## DNAJC13 DnaJ heat shock protein family (Hsp40) member C13, Gallus gallus [A0A1D5NZ71]

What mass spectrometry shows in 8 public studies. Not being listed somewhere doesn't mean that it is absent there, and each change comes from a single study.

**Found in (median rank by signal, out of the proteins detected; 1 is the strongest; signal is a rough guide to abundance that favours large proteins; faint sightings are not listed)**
• bursa of Fabricius (Gallus gallus with Reticuloendotheliosis virus) [rank 490 of 5600 (1 study)]
• DT40 cells [rank 1000 of 5100 (2 studies, 860 to 1100)]
• midbrain [rank 1800 of 5800 (1 study)]
• chondrogenic micromass culture [rank 2300 of 5900 (1 study)]
• liver [rank 2600 of 5300 (1 study)]
• brain [rank 2900 of 6300 (1 study)]

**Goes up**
• day 6 vs day 1 of chondrogenic culture — chondrogenic micromass cultures from chicken embryonic limb bud chondroprogenitor cells — 1.5× (n=3)

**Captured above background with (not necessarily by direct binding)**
• anti-GFP pull-down of PCM1-GFP vs IgG control pull-down — pull-downs of centriolar satellites from sucrose gradient fractions of chicken DT40 cells expressing PCM1-GFP — 52× (n=5)

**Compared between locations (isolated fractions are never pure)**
• migrasomes (collagen) vs cell body — Gallus gallus embryo cells — 2.2× higher (n=3)